# RPL7AA (Large ribosomal subunit protein eL8z) in Arabidopsis thaliana

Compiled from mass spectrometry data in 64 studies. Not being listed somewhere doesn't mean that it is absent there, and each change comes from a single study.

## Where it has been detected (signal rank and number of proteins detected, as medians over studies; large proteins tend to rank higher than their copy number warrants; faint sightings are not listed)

embryo [rank 39 of 1900 (1 study)]
mature pollen [rank 62 of 3700 (1 study)]
root [rank 98 of 5700 (6 studies, 52 to 1100)]
shoot [rank 170 of 4400 (5 studies, 160 to 470)]
whole plant [rank 190 of 4600 (5 studies, 45 to 580)]
seed [rank 220 of 4600 (2 studies, 170 to 270)]
rosette [rank 180 of 2500 (5 studies, 120 to 280)]
cultured cells [rank 220 of 3500 (3 studies, 170 to 1900)]
dry seed [rank 240 of 2800 (1 study)]
seedling (Arabidopsis thaliana with Actinacidiphila bryophytorum) [rank 260 of 2400 (1 study)]
seedling [rank 430 of 3800 (17 studies, middle half 240 to 760)]
leaf [rank 360 of 2600 (13 studies, middle half 260 to 1100)]
seedling (Arabidopsis thaliana with Actinacidiphila cocklensis) [rank 370 of 2400 (1 study)]
leaf epidermis [rank 470 of 3700 (1 study)]
leaf epidermis (Arabidopsis thaliana with Fusarium graminearum) [rank 610 of 3600 (1 study)]
cell suspension culture [rank 1200 of 4800 (1 study)]

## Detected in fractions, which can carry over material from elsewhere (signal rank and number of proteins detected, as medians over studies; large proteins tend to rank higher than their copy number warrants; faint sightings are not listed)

inflorescence, nuclei-enriched extract [rank 44 of 3200 (1 study)]
leaf, membranes [rank 98 of 2600 (1 study)]
cultured cells, clathrin-coated vesicles [rank 320 of 3400 (1 study)]
leaf, cell wall [rank 300 of 2300 (1 study)]
root, plasma membrane [rank 470 of 4800 (1 study)]
cotyledon, soluble fraction [rank 370 of 1800 (1 study)]
leaf, ammonium sulfate fraction [rank 330 of 1300 (1 study)]
shoot, thylakoids [rank 530 of 2600 (1 study)]
leaf, thylakoid membranes [rank 570 of 2000 (1 study)]

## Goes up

phosphate vs phosphate-starved [Arabidopsis thaliana suspension cell cultures]: 1.6× (n=4)
26 h vs 6 h after imbibition [seeds of Arabidopsis thaliana Col-0]: 1.7× (n=3)
48 h phosphate resupply vs continued phosphate starvation [shoots of Arabidopsis thaliana seedlings]: 2.2× (n=4)

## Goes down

cold (5 °C, 7 days) at low light vs 20 °C at standard light, both with dexamethasone [leaves of hydroponically grown Arabidopsis thaliana plants carrying dexamethasone-inducible HvCKX2 (DEX:CKX)]: 2.7×
nitrogen starvation vs control with nitrogen, in atg7 knockout [Arabidopsis thaliana plants]: 2.6× (n=4)
nitrogen starvation vs control with nitrogen, in atg8 nine-gene mutant [Arabidopsis thaliana plants]: 1.6× (n=4)